Arabidopsis thaliana RLP4 (Receptor-like protein 4)

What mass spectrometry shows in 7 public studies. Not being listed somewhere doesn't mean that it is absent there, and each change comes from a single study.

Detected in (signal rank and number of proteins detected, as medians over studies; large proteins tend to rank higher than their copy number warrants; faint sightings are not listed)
root; no. 3900 of 7100 (2 studies, 2700 to 5100)
whole plant; no. 5200 of 10000 (1 study)
seed; no. 4800 of 7800 (1 study)

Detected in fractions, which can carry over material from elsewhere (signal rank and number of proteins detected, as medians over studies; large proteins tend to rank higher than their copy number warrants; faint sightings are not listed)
cultured cells, clathrin-coated vesicles; no. 300 of 3400 (1 study)
seed, monosomes; no. 1200 of 6300 (1 study)

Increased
nitrogen starvation vs control with nitrogen, in atg7 knockout — Arabidopsis thaliana plants — 2× (n=4)

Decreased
imbibed (48 h) vs after-ripened seeds, monosomal fraction — seeds of Arabidopsis thaliana accession Col-0 — 2.5× (n=3)